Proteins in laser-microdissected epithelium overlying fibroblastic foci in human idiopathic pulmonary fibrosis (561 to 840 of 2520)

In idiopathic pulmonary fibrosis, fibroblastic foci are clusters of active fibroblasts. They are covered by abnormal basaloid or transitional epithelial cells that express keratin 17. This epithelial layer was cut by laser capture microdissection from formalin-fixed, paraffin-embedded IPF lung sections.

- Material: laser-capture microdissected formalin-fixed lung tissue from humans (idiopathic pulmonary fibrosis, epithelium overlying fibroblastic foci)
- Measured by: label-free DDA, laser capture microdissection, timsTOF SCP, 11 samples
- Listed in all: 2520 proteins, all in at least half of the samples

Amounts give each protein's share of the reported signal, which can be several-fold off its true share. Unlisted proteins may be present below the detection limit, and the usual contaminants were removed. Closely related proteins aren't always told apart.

561. DDX3X – ATP-dependent RNA helicase DDX3X	0.025%
562. SRSF3 – Serine/arginine-rich splicing factor 3	0.025%
563. PSMB6 – Proteasome subunit beta type-6	0.025%
564. BAG2 – BAG family molecular chaperone regulator 2	0.025%, found in 10 of 11
565. KCTD12 – BTB/POZ domain-containing protein KCTD12	0.025%
566. HLA-A – HLA class I histocompatibility antigen, A alpha chain	0.025%
567. PRPH – Peripherin	0.025%
568. UGP2 – UTP--glucose-1-phosphate uridylyltransferase	0.025%
569. HDLBP – Vigilin	0.025%
570. SYNCRIP – Heterogeneous nuclear ribonucleoprotein Q	0.025%
571. RPS6 – Small ribosomal subunit protein eS6	0.025%
572. H2AC6 – Histone H2A type 1-C	0.025%, found in 10 of 11
573. RHOA – Transforming protein RhoA	0.025%
574. SEPTIN11 – Septin-11	0.025%
575. RPL24 – Large ribosomal subunit protein eL24	0.024%
576. RUVBL1 – RuvB-like 1	0.024%
577. TUBB2A – Tubulin beta-2A chain	0.024%
578. TACSTD2 – Tumor-associated calcium signal transducer 2	0.024%
579. PCYOX1 – Prenylcysteine oxidase 1	0.024%
580. SSBP1 – Single-stranded DNA-binding protein, mitochondrial	0.024%
581. RAP1B – Ras-related protein Rap-1b	0.024%
582. H1-2 – Histone H1.2	0.024%
583. GLRX – Glutaredoxin-1	0.024%
584. FLOT1 – Flotillin-1	0.024%
585. ACSL1 – Long-chain-fatty-acid--CoA ligase 1	0.024%, found in 10 of 11
586. MT-CO2 – Cytochrome c oxidase subunit 2	0.024%
587. LAMB2 – Laminin subunit beta-2	0.024%
588. CYFIP1 – Cytoplasmic FMR1-interacting protein 1	0.024%
589. PSMC6 – 26S proteasome regulatory subunit 10B	0.024%
590. HNRNPH3 – Heterogeneous nuclear ribonucleoprotein H3	0.024%
591. GNPDA1 – Glucosamine-6-phosphate deaminase 1	0.023%
592. TMED10 – Transmembrane emp24 domain-containing protein 10	0.023%
593. CAPN7 – Calpain-7	0.023%
594. DHX15 – ATP-dependent RNA helicase DHX15	0.023%
595. S100A10 – Protein S100-A10	0.023%
596. IGLC3 – Immunoglobulin lambda constant 3	0.023%
597. CAPNS1 – Calpain small subunit 1	0.023%
598. PA2G4 – Proliferation-associated protein 2G4	0.023%
599. DDB1 – DNA damage-binding protein 1	0.023%
600. CHCHD3 – MICOS complex subunit MIC19	0.023%
601. ERLIN2 – Erlin-2	0.023%
602. RPL13A – Large ribosomal subunit protein uL13	0.023%
603. KHDRBS1 – KH domain-containing, RNA-binding, signal transduction-associated protein 1	0.023%
604. GOT1 – Aspartate aminotransferase, cytoplasmic	0.023%
605. RPL23 – Large ribosomal subunit protein uL14	0.023%
606. PPA1 – Inorganic pyrophosphatase	0.023%
607. COL5A1 – Collagen alpha-1(V) chain	0.023%
608. TMOD3 – Tropomodulin-3	0.023%
609. PPP2R1A – Serine/threonine-protein phosphatase 2A 65 kDa regulatory subunit A alpha isoform	0.023%
610. DPP7 – Dipeptidyl peptidase 2	0.023%
611. ETFB – Electron transfer flavoprotein subunit beta	0.023%
612. DSTN – Destrin	0.023%
613. LRBA – Lipopolysaccharide-responsive and beige-like anchor protein	0.023%
614. PTPRF – Receptor-type tyrosine-protein phosphatase F	0.023%, found in 8 of 11
615. ARPC1B – Actin-related protein 2/3 complex subunit 1B	0.023%, found in 10 of 11
616. RPL27 – Large ribosomal subunit protein eL27	0.022%
617. IGHV3-7 – Immunoglobulin heavy variable 3-7	0.022%
618. SARNP – SAP domain-containing ribonucleoprotein	0.022%
619. TPP1 – Tripeptidyl-peptidase 1	0.022%
620. YWHAQ – 14-3-3 protein theta	0.022%
621. GOLGA1 – Golgin subfamily A member 1	0.022%, found in 6 of 11
622. SDR9C7 – Short-chain dehydrogenase/reductase family 9C member 7	0.022%
623. EIF2S1 – Eukaryotic translation initiation factor 2 subunit 1	0.022%
624. EIF3A – Eukaryotic translation initiation factor 3 subunit A	0.022%
625. CGN – Cingulin	0.022%
626. ECHS1 – Enoyl-CoA hydratase, mitochondrial	0.022%
627. NDUFS1 – NADH-ubiquinone oxidoreductase 75 kDa subunit, mitochondrial	0.022%
628. SEC31A – Protein transport protein Sec31A	0.022%
629. IDE – Insulin-degrading enzyme	0.022%, found in 10 of 11
630. RPL27A – Large ribosomal subunit protein uL15	0.022%
631. B2M – Beta-2-microglobulin	0.022%
632. RNPEP – Aminopeptidase B	0.022%
633. EML4 – Echinoderm microtubule-associated protein-like 4	0.022%
634. YBX1 – Y-box-binding protein 1	0.022%
635. DDX5 – Probable ATP-dependent RNA helicase DDX5	0.022%
636. HP1BP3 – Heterochromatin protein 1-binding protein 3	0.022%
637. ACAT1 – Acetyl-CoA acetyltransferase, mitochondrial	0.022%
638. RPL28 – Large ribosomal subunit protein eL28	0.022%
639. GTF2I – General transcription factor II-I	0.022%
640. CES1 – Liver carboxylesterase 1	0.022%
641. EIF4G1 – Eukaryotic translation initiation factor 4 gamma 1	0.021%
642. DNM2 – Dynamin-2	0.021%
643. CLTA – Clathrin light chain A	0.021%
644. APEH – Acylamino-acid-releasing enzyme	0.021%
645. TFRC – Transferrin receptor protein 1	0.021%, found in 10 of 11
646. ARPC5 – Actin-related protein 2/3 complex subunit 5	0.021%
647. MYO6 – Unconventional myosin-VI	0.021%
648. TXNDC5 – Thioredoxin domain-containing protein 5	0.021%
649. ILK – Scaffold protein ILK	0.021%
650. ATP5PD – ATP synthase peripheral stalk subunit d, mitochondrial	0.021%
651. CPNE3 – Copine-3	0.021%
652. DARS1 – Aspartate--tRNA ligase, cytoplasmic	0.021%
653. FH – Fumarate hydratase, mitochondrial	0.021%
654. PSMB2 – Proteasome subunit beta type-2	0.021%
655. PBXIP1 – Pre-B-cell leukemia transcription factor-interacting protein 1	0.021%
656. CYRIB – CYFIP-related Rac1 interactor B	0.021%
657. PSMC2 – 26S proteasome regulatory subunit 7	0.021%
658. ACAA2 – 3-ketoacyl-CoA thiolase, mitochondrial	0.021%
659. IMMT – MICOS complex subunit MIC60	0.021%
660. TMSB10 – Thymosin beta-10	0.021%
661. GNB2 – Guanine nucleotide-binding protein G(I)/G(S)/G(T) subunit beta-2	0.021%
662. CCAR2 – Cell cycle and apoptosis regulator protein 2	0.021%
663. SCARB2 – Lysosome membrane protein 2	0.021%
664. HPX – Hemopexin	0.021%
665. TMX1 – Thioredoxin-related transmembrane protein 1	0.021%
666. GOLGA4 – Golgin subfamily A member 4	0.021%, found in 6 of 11
667. DLD – Dihydrolipoyl dehydrogenase, mitochondrial	0.021%
668. CFAP57 – Cilia- and flagella-associated protein 57	0.021%, found in 10 of 11
669. TGFBI – Transforming growth factor-beta-induced protein ig-h3	0.021%
670. PGLS – 6-phosphogluconolactonase	0.021%
671. SEC61A1 – Protein transport protein Sec61 subunit alpha isoform 1	0.021%
672. PLP2 – Proteolipid protein 2	0.021%
673. CROCC – Rootletin	0.02%, found in 10 of 11
674. APRT – Adenine phosphoribosyltransferase	0.02%
675. HLA-DRA – HLA class II histocompatibility antigen, DR alpha chain	0.02%
676. SNX2 – Sorting nexin-2	0.02%
677. COX5B – Cytochrome c oxidase subunit 5B, mitochondrial	0.02%
678. TUBA4A – Tubulin alpha-4A chain	0.02%
679. EIF6 – Eukaryotic translation initiation factor 6	0.02%
680. CDH3 – Cadherin-3	0.02%
681. AKR7A2 – Aflatoxin B1 aldehyde reductase member 2	0.02%
682. HBG1 – Hemoglobin subunit gamma-1	0.02%
683. NUDC – Nuclear migration protein nudC	0.02%
684. CCT6A – T-complex protein 1 subunit zeta	0.02%
685. MYADM – Myeloid-associated differentiation marker	0.02%
686. RBM8A – RNA-binding protein 8A	0.02%, found in 10 of 11
687. FGD6 – FYVE, RhoGEF and PH domain-containing protein 6	0.02%, found in 7 of 11
688. GGH – Gamma-glutamyl hydrolase	0.02%
689. VAMP3 – Vesicle-associated membrane protein 3	0.02%
690. ATP1B1 – Sodium/potassium-transporting ATPase subunit beta-1	0.02%
691. EFHD2 – EF-hand domain-containing protein D2	0.02%
692. PSMD3 – 26S proteasome non-ATPase regulatory subunit 3	0.02%, found in 10 of 11
693. CLU – Clusterin	0.02%
694. APOH – Beta-2-glycoprotein 1	0.02%
695. SNRPD3 – Small nuclear ribonucleoprotein Sm D3	0.02%
696. PDXK – Pyridoxal kinase	0.02%
697. STXBP2 – Syntaxin-binding protein 2	0.02%
698. PTBP1 – Polypyrimidine tract-binding protein 1	0.02%
699. PTPN6 – Tyrosine-protein phosphatase non-receptor type 6	0.02%
700. VPS26A – Vacuolar protein sorting-associated protein 26A	0.02%
701. UQCRC2 – Cytochrome b-c1 complex subunit 2, mitochondrial	0.02%, found in 10 of 11
702. CCT5 – T-complex protein 1 subunit epsilon	0.02%
703. MUC5B – Mucin-5B	0.02%
704. SFTPD – Pulmonary surfactant-associated protein D	0.02%, found in 9 of 11
705. IARS2 – Isoleucine--tRNA ligase, mitochondrial	0.02%, found in 10 of 11
706. HNRNPUL2 – Heterogeneous nuclear ribonucleoprotein U-like protein 2	0.02%, found in 10 of 11
707. IGKV3-7 – Probable non-functional immunoglobulin kappa variable 3-7	0.019%
708. PDLIM7 – PDZ and LIM domain protein 7	0.019%, found in 10 of 11
709. GPD2 – Glycerol-3-phosphate dehydrogenase, mitochondrial	0.019%
710. ITGB2 – Integrin beta-2	0.019%, found in 10 of 11
711. UQCRC1 – Cytochrome b-c1 complex subunit 1, mitochondrial	0.019%
712. PNP – Purine nucleoside phosphorylase	0.019%
713. AKR1B1 – Aldo-keto reductase family 1 member B1	0.019%
714. SHMT2 – Serine hydroxymethyltransferase, mitochondrial	0.019%
715. CDC42 – Cell division control protein 42 homolog	0.019%
716. WARS1 – Tryptophan--tRNA ligase, cytoplasmic	0.019%
717. H2BC26 – Histone H2B type 3-B	0.019%
718. APMAP – Adipocyte plasma membrane-associated protein	0.019%
719. AKR1C3 – Aldo-keto reductase family 1 member C3	0.019%
720. CTSG – Cathepsin G	0.019%
721. CPA4 – Carboxypeptidase A4	0.019%
722. RPL26 – Large ribosomal subunit protein uL24	0.019%
723. NAPA – Alpha-soluble NSF attachment protein	0.019%
724. RNASE3 – Eosinophil cationic protein	0.019%
725. PPP2R5E – Serine/threonine-protein phosphatase 2A 56 kDa regulatory subunit epsilon isoform	0.019%, found in 7 of 11
726. MNS1 – Meiosis-specific nuclear structural protein 1	0.019%, found in 9 of 11
727. SFXN3 – Sideroflexin-3	0.019%
728. PTMS – Parathymosin	0.019%
729. QSOX1 – Sulfhydryl oxidase 1	0.019%
730. FSCN1 – Fascin	0.019%
731. AMY1B – Alpha-amylase 1B	0.019%
732. RPL14 – Large ribosomal subunit protein eL14	0.019%
733. EPS8L2 – Epidermal growth factor receptor kinase substrate 8-like protein 2	0.019%
734. HARS1 – Histidine--tRNA ligase, cytoplasmic	0.019%
735. DAD1 – Dolichyl-diphosphooligosaccharide--protein glycosyltransferase subunit DAD1	0.019%
736. LGALS3BP – Galectin-3-binding protein	0.019%
737. GLIPR2 – Golgi-associated plant pathogenesis-related protein 1	0.019%
738. RPLP2 – Large ribosomal subunit protein P2	0.019%
739. USP7 – Ubiquitin carboxyl-terminal hydrolase 7	0.019%
740. NAPRT – Nicotinate phosphoribosyltransferase	0.019%
741. TARDBP – TAR DNA-binding protein 43	0.018%
742. CRIP2 – Cysteine-rich protein 2	0.018%
743. USO1 – General vesicular transport factor p115	0.018%
744. PSMD2 – 26S proteasome non-ATPase regulatory subunit 2	0.018%
745. RPL19 – Large ribosomal subunit protein eL19	0.018%
746. RANBP6 – Ran-binding protein 6	0.018%, found in 8 of 11
747. IARS1 – Isoleucine--tRNA ligase, cytoplasmic	0.018%
748. S100A14 – Protein S100-A14	0.018%
749. LAMP1 – Lysosome-associated membrane glycoprotein 1	0.018%
750. AOC3 – Amine oxidase [copper-containing] 3	0.018%
751. STS – Steryl-sulfatase	0.018%, found in 10 of 11
752. ACTG1 – Actin, cytoplasmic 2	0.018%
753. PRKAR2A – cAMP-dependent protein kinase type II-alpha regulatory subunit	0.018%
754. ABCA3 – Phospholipid-transporting ATPase ABCA3	0.018%
755. LMAN2 – Vesicular integral-membrane protein VIP36	0.018%
756. FTL – Ferritin light chain	0.018%
757. CSRP1 – Cysteine and glycine-rich protein 1	0.018%
758. ESYT1 – Extended synaptotagmin-1	0.018%
759. NIPSNAP2 – Protein NipSnap homolog 2	0.018%
760. CFH – Complement factor H	0.018%
761. GSTO1 – Glutathione S-transferase omega-1	0.018%
762. DDX1 – ATP-dependent RNA helicase DDX1	0.018%
763. ATIC – Bifunctional purine biosynthesis protein ATIC	0.018%
764. EIF2S3 – Eukaryotic translation initiation factor 2 subunit 3	0.018%
765. STAT1 – Signal transducer and activator of transcription 1-alpha/beta	0.018%, found in 10 of 11
766. DDAH1 – N(G),N(G)-dimethylarginine dimethylaminohydrolase 1	0.018%
767. SLC25A24 – Mitochondrial adenyl nucleotide antiporter SLC25A24	0.018%
768. CLTB – Clathrin light chain B	0.018%
769. SUMF2 – Inactive C-alpha-formylglycine-generating enzyme 2	0.018%
770. TMEM63A – Mechanosensitive cation channel TMEM63A	0.018%
771. CALU – Calumenin	0.018%
772. TPR – Nucleoprotein TPR	0.018%
773. IGKV3D-11 – Immunoglobulin kappa variable 3D-11	0.018%
774. KTN1 – Kinectin	0.017%
775. PDLIM4 – PDZ and LIM domain protein 4	0.017%
776. ARHGEF2 – Rho guanine nucleotide exchange factor 2	0.017%, found in 10 of 11
777. GDI1 – Rab GDP dissociation inhibitor alpha	0.017%
778. MAGT1 – Dolichyl-diphosphooligosaccharide--protein glycosyltransferase subunit MAGT1	0.017%
779. SF3B1 – Splicing factor 3B subunit 1	0.017%
780. CHMP4B – Charged multivesicular body protein 4b	0.017%
781. CRYZ – Quinone oxidoreductase	0.017%
782. PSMB3 – Proteasome subunit beta type-3	0.017%
783. COL18A1 – Collagen alpha-1(XVIII) chain	0.017%
784. UBE2N – Ubiquitin-conjugating enzyme E2 N	0.017%
785. VCAN – Versican core protein	0.017%
786. CYB5R1 – NADH-cytochrome b5 reductase 1	0.017%
787. CD47 – Leukocyte surface antigen CD47	0.017%
788. TES – Testin	0.017%
789. UTRN – Utrophin	0.017%
790. PSMD11 – 26S proteasome non-ATPase regulatory subunit 11	0.017%
791. CD163 – Scavenger receptor cysteine-rich type 1 protein M130	0.017%, found in 10 of 11
792. ERH – Enhancer of rudimentary homolog	0.017%
793. MYO1D – Unconventional myosin-Id	0.017%
794. NHERF1 – Na(+)/H(+) exchange regulatory cofactor NHE-RF1	0.017%
795. DCTN2 – Dynactin subunit 2	0.017%
796. APEX1 – DNA repair nuclease/redox regulator APEX1	0.017%
797. CD2AP – CD2-associated protein	0.017%
798. DBN1 – Drebrin	0.017%
799. EHD2 – EH domain-containing protein 2	0.017%
800. RPL29 – Large ribosomal subunit protein eL29	0.017%
801. ADH5 – Alcohol dehydrogenase class-3	0.017%, found in 10 of 11
802. TNKS1BP1 – 182 kDa tankyrase-1-binding protein	0.016%
803. LEO1 – RNA polymerase-associated protein LEO1	0.016%, found in 9 of 11
804. SF3B2 – Splicing factor 3B subunit 2	0.016%
805. PCMT1 – Protein-L-isoaspartate(D-aspartate) O-methyltransferase	0.016%
806. CCT7 – T-complex protein 1 subunit eta	0.016%
807. HMOX1 – Heme oxygenase 1	0.016%
808. USP5 – Ubiquitin carboxyl-terminal hydrolase 5	0.016%
809. DHRS7 – Dehydrogenase/reductase SDR family member 7	0.016%
810. ACSL5 – Long-chain-fatty-acid--CoA ligase 5	0.016%
811. NEFM – Neurofilament medium polypeptide	0.016%
812. CFB – Complement factor B	0.016%, found in 10 of 11
813. FERMT3 – Fermitin family homolog 3	0.016%
814. VAMP8 – Vesicle-associated membrane protein 8	0.016%
815. IGKV2-28 – Immunoglobulin kappa variable 2-28	0.016%
816. SLC25A11 – Mitochondrial 2-oxoglutarate/malate carrier protein	0.016%
817. DPP3 – Dipeptidyl peptidase 3	0.016%
818. DLGAP4 – Disks large-associated protein 4	0.016%, found in 9 of 11
819. LYPLA1 – Acyl-protein thioesterase 1	0.016%
820. MTHFD1 – C-1-tetrahydrofolate synthase, cytoplasmic	0.016%
821. COL14A1 – Collagen alpha-1(XIV) chain	0.016%, found in 10 of 11
822. FUS – RNA-binding protein FUS	0.016%
823. CD44 – CD44 antigen	0.016%
824. BAX – Apoptosis regulator BAX	0.016%
825. CORO1C – Coronin-1C	0.016%, found in 10 of 11
826. GSS – Glutathione synthetase	0.016%
827. MCTS1 – Malignant T-cell-amplified sequence 1	0.016%, found in 8 of 11
828. ILF2 – Interleukin enhancer-binding factor 2	0.016%
829. STT3B – Dolichyl-diphosphooligosaccharide--protein glycosyltransferase subunit STT3B	0.016%
830. SEC24C – Protein transport protein Sec24C	0.016%
831. EHD1 – EH domain-containing protein 1	0.016%
832. NIPSNAP1 – Protein NipSnap homolog 1	0.015%
833. ALDH6A1 – Methylmalonate-semialdehyde/malonate-semialdehyde dehydrogenase [acylating], mitochondrial	0.015%
834. RCC1 – Regulator of chromosome condensation	0.015%
835. OCIAD1 – OCIA domain-containing protein 1	0.015%
836. AGA – N(4)-(beta-N-acetylglucosaminyl)-L-asparaginase	0.015%
837. RPL10 – Large ribosomal subunit protein uL16	0.015%
838. LAMA5 – Laminin subunit alpha-5	0.015%
839. DBI – Acyl-CoA-binding protein	0.015%
840. LONP1 – Lon protease homolog, mitochondrial	0.015%